Title: Polar metabolites and phospholipids in white adipose tissue of sedentary female F344 rats (HILIC positive mode)

White adipose tissue was collected from six-month-old female Fischer 344 rats that served as sedentary controls in an eight-week treadmill endurance training study. Each day these controls spent 15 minutes in a stationary treadmill lane, five days a week, to match the handling of the trained animals. The tissue was extracted in aqueous organic solvent and analysed by hydrophilic interaction chromatography with positive-ion mass spectrometry, which favours polar metabolites, choline-containing lipids and acylcarnitines.

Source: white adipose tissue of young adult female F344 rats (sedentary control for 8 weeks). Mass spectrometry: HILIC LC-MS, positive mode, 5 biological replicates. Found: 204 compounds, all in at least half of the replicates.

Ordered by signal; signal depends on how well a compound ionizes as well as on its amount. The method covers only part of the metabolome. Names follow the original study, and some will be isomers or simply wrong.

Phosphocholine; PC 36:2; Leucine; Valine; Isoleucine; Phenylalanine; SM 34:1;O2; Tryptophan; CAR 2:0; Carnitine; Glycerophosphocholine; PE P-36:5; Histamine; PE P-38:5; Betaine; Taurine; PE 38:4; PC O-36:5; LPC 16:0; Tyrosine; LPC 18:0.
beta-Alanine; Creatine; PE P-38:6; PE 36:2; PC 34:3; SM with a 18:0 acyl chain; Cer 18:1;O2/16:0; 2-Aminoisobutyric acid; PC O-38:6; ADMA; PE 34:2; PE 36:4; Adenosine; Cer 18:1;O2/24:1; LPC 20:3; PE P-38:7; Pantothenic acid; SM 34:2;O2; PE P-40:7; PC 30:0; SM with a 22:1 acyl chain.
Choline; Nicotinamide; PE P-36:3; Glutamine; PE P-34:2; LPC 18:2; PE 34:0; GABA; SM 40:1;O2; Urocanic acid; PE 38:6; SDMA; SM 38:1;O2; PE 40:6; PC P-38:7; SM with a 18:1 acyl chain; LPC 20:4; Glutamic acid; Inosine; CAR 18:1; Creatinine.
CAR 16:0; Proline; LPC 18:1; CAR 4:0; PE P-34:3; PC 32:2; Glutathione; LPC 18:3; Arginine; LPE 18:0; Proline betaine; PC O-34:3; Deoxycytidine; Lysine; 1-Methylnicotinamide; CAR 18:0; Gamma-butyrobetaine; Trigonelline; CAR 3:0; N-alpha-Acetylarginine; Biliverdin.
CAR 18:2; CAR 3:0;DC; CAR 4:0;OH; Sphingosine; CAR 5:0; Kynurenic acid; Citrulline; Serotonin; CAR 14:0; Linoleoyl ethanolamide; Anserine; LPE 20:0; 5'-Methylthioadenosine; LPE 16:0; LPE 20:4; Alanine; N1-Acetylspermidine; N6,N6,N6-Trimethyllysine; CAR 14:1; Histidine; CAR 6:0.
5-Methylcytidine; DG 34:1; Aspartic acid; LPC 16:1; Thiamine; Cytidine; CAR 20:4; Methionine; Threonine; Guanosine; Retinol; LPC 20:5; CAR 12:0; Hypotaurine; LPE 18:1; Glycine; Asparagine; S-Methylcysteine S-oxide; Allantoin; Dimethylglycine; Glycocholic acid.
LPC P-18:1; Sphinganine; 3-Methylhistidine; 5-Methylcytosine; N1-Methyl-2-pyridone-5-carboxamide; N-Acetylleucine; Hydroxyproline; N-Acetylaspartic acid; Cystine; N4-Acetylcytidine; Carnosine; LPC 14:0; CAR 10:0; 1-Methylhistamine; N-Acetylhistidine; Putrescine; CAR 8:0; N-Acetylornithine; Serine; CAR 14:2; Imidazoleacetic acid.
LPC 24:0; Pipecolic acid; Hippuric acid; S-Adenosylmethionine; Imidazolepropionic acid; Phenylacetylglycine; Xanthine; 1-Methyladenosine; CAR 12:1; Ornithine; LPC 20:1; LPE 18:3; LPE 22:6; 7-Methylguanine; CAR 20:0; 3-Guanidinopropionic acid; C-Glycosyltryptophan; PS P-36:2; N-Acetylhistamine; Uric acid; 4-Guanidinobutanoic acid.
LPE 18:2; Arachidoyl ethanolamide: seen in 4 of 5; 4-Pyridoxic acid; CAR 18:1;OH; NMMA; Pantothenol; N-Lauroylglycine; Phytosphingosine; LPC P-16:1; Guanidoacetic acid; N6-Acetyllysine; N-Methylproline; Biotin; 21-Deoxycortisol; Pyridoxine; CAR 16:0;OH; N-Carbamoyl-beta-alanine; Methylimidazoleacetic acid; Xanthosine; Glutamyl-lysine; N-Acetylserotonin.
Acisoga; N-Acetylputrescine; Ala-Ala; Acetylcholine; N6,N6-Dimethyllysine; CAR 5:1; Methionine sulfoxide; 4-Aminohippuric acid; SM with a 14:0 acyl chain: seen in 3 of 5; N6-Methyllysine; CAR 7:0; CAR DC 3:0;Me; Nicotinic acid; Methylguanidine; Biopterin: seen in 4 of 5.

Phosphocholine, the phosphatidylcholine PC 36:2 and the branched-chain amino acids leucine, valine and isoleucine lead the ranking, followed by choline lipids and acetylcarnitine. This method does not capture triacylglycerols, the main stored lipid of fat tissue. Histamine ranks high, which fits the mast cells that live in adipose tissue, and some signals may come from blood in the sample.